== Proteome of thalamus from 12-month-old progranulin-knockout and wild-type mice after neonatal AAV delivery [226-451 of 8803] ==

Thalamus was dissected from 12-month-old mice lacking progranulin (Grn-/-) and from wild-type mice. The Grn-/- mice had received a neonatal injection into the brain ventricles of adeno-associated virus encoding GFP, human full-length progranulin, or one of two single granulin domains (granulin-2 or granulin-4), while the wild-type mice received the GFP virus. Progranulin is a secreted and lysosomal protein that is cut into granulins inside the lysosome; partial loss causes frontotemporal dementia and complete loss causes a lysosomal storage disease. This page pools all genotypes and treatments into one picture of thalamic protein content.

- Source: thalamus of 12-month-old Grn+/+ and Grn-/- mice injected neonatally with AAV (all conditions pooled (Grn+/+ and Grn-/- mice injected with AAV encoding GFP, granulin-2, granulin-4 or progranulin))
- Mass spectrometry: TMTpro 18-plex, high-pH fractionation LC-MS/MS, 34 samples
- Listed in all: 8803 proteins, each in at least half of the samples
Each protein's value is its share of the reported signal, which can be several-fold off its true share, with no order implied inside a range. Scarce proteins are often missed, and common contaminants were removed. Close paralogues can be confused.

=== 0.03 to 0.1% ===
- Aak1
- Acaca
- Acat1
- Acot7
- Acsl6
- Adam22
- Add1
- Add2
- Agl
- Akap12
- Aldh5a1
- Aldh6a1
- Ap1b1
- Ap3d1
- Apoe
- Arf1
- Atp1b2
- Atp2b4
- Atp5pb
- Atp5po
- Atp6v1h
- Atp8a1
- Bcan
- Bcas1
- Bin1
- Cacna2d1
- Camkv
- Cap2
- Capn2
- Capzb
- Caskin1
- Cct2
- Cct5
- Cct6a
- Cdc42bpb
- Cep170b
- Ckmt1
- Clasp1
- Clasp2
- Clip1
- Clta
- Cntnap1
- Coro1a
- Cox4i1
- Cox5a
- Csde1
- Ctnna2
- Ctnnb1
- Cyrib
- Ddah1
- Ddb1
- Ddx1
- Dhx9
- Dlat
- Dlg4
- Dlst
- Dnajc6
- Dpp10
- Dpp6
- Dpysl3
- Eea1
- Efhd2
- Eif3a
- Eif4a2
- Eif4g3
- Eprs1
- Erc2
- Etl4
- Fabp3
- Flot1
- Fscn1
- Gda
- Gk
- Gls
- Gm20390
- Gnai2
- Gnaq
- Gnb1
- Gpd1
- Gprin1
- Gstm1
- H2bc21
- Hadha
- Hdlbp
- Hnrnpl
- Hnrnpm
- Hnrnpu
- Hspe1
- Htt
- Huwe1
- Iars2
- Idh1
- Idh2
- Idh3b
- Idh3g
- Igsf8
- Ipo5
- Iqsec1
- Itpr1
- Itsn1
- Kif1a
- Klc1
- Kpnb1
- L1cam
- Letm1
- Lgi1
- Lmna
- Lmnb2
- Madd
- Maob
- Map4
- Mapk1
- Mapre3
- Marcks
- Matr3
- Me1
- Mog
- Mthfd1
- Mtor
- Myh14
- Myo6
- Napb
- Napg
- Ncam2
- Ncdn
- Ndrg2
- Ndufa9
- Ndufs8
- Ndufv1
- Nf1
- Nptn
- Nrcam
- Nrxn3
- Ogdhl
- Oxr1
- P4hb
- Pabpc1
- Pafah1b1
- Pakap
- Palm
- Pals2
- Park7
- Pcbp1
- Pdcd6ip
- Pgam1
- Pgm2l1
- Phb1
- Phb2
- Phgdh
- Pitpna
- Plcb1
- Pls3
- Plxna4
- Ppp3r1
- Prdx1
- Prdx2
- Prdx5
- Prdx6
- Prep
- Prkaca
- Prkcb
- Prkcd
- Prkce
- Psd3
- Psmd2
- Ptpn11
- Pvalb
- Rab1a
- Rap1gds1
- Rasal1
- Rdx
- Rpn1
- Rps27a
- Rrbp1
- Rtn1
- Rtn3
- Rufy3
- Ryr2
- Sbf1
- Scg2
- Scn2a
- Sdha
- Sdhb
- Septin4
- Septin6
- Septin8
- Septin9
- Sgip1
- Sh3gl2
- Sirpa
- Sirt2
- Slc12a2
- Slc1a3
- Slc3a2
- Slc4a10
- Slc6a11
- Slc8a1
- Slc8a2
- Sptb
- Sptbn4
- Stmn1
- Suclg1
- Syngap1
- Syp
- Tagln3
- Taldo1
- Tcp1
- Tf
- Tln1
- Tpp2
- Tppp
- Tuba4a
- Tubb4a
- Tubb5
- Tufm
- Ubr4
- Unc13a
- Uqcrb
- Vat1l
- Vcan
- Vim
- Vps13c
- Vps35
- Wdr1
- Wdr7
- Yars